TIMP2-TurboID versus secreted TurboID in concanavalin A-treated human HT1080 cells

HT1080 fibrosarcoma cells secreted either TIMP2 with TurboID fused to its C-terminus or TurboID alone, and biotinylated extracellular proteins were pulled down with streptavidin. Both groups were treated with concanavalin A. This lectin is known to stimulate membrane-type MMP-dependent activation of pro-MMP2 in these cells, a process in which TIMP2 takes part.

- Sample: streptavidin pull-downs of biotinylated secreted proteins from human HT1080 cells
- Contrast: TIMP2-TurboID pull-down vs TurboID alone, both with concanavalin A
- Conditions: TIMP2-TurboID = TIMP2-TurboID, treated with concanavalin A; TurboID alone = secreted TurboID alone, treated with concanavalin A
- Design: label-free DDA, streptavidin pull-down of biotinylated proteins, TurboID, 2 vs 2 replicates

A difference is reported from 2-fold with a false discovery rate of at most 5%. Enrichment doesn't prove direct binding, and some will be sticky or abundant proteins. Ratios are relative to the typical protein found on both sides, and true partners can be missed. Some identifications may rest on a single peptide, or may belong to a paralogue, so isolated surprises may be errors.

Of 465 proteins tested, 1 was enriched.

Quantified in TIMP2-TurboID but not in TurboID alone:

| gene | accession | protein | replicates detected |
| --- | --- | --- | --- |
| TIMP2 | P16035 | Metalloproteinase inhibitor 2 | 2/2 |

The bait is clearly enriched over the ligase-alone control, confirming that the C-terminal fusion was secreted and captured.